# Caenorhabditis elegans WBGene00022361 DUF2428 domain-containing protein

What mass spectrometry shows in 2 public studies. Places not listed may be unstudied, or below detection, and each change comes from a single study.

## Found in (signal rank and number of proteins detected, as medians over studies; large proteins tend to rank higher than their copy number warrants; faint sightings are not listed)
• gravid adult [#2000 of 3400 (1 study)]

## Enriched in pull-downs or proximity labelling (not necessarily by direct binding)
• streptavidin pull-downs from young adult Caenorhabditis elegans with transgenes expressed in body wall muscle | UNC-45-miniTurbo proximity labelling vs UNC-45-FLAG negative control | quantified only in UNC-45 miniTurbo (n=5)
• streptavidin pull-downs from young adult Caenorhabditis elegans with transgenes expressed in body wall muscle | UNC-45-miniTurbo proximity labelling vs muscle cytosolic TurboID | quantified only in UNC-45 miniTurbo (n=5)